Title: AIM11 Altered inheritance of mitochondria protein 11 in Saccharomyces cerevisiae [P87275]

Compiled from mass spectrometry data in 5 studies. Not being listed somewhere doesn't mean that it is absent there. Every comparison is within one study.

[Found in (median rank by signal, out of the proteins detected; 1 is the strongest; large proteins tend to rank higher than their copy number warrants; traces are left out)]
• cultured cells: rank 2600 of 4400 (3 studies, 2200 to 3000)

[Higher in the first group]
• oleate vs glucose as carbon source — whole cells of Saccharomyces cerevisiae strain BY4741 — 2.3x (n=4)

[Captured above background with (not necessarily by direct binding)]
• DestniID-Odc1 proximity labeling vs empty-vector control — streptavidin pull-downs of desthiobiotin-labeled proteins from Saccharomyces cerevisiae cells — quantified only in DestniID-Odc1 (n=3)
• Aim11-HA pull-down vs empty vector — anti-HA immunoprecipitates from isolated mitochondria of Saccharomyces cerevisiae — quantified only in Aim11-HA (n=2)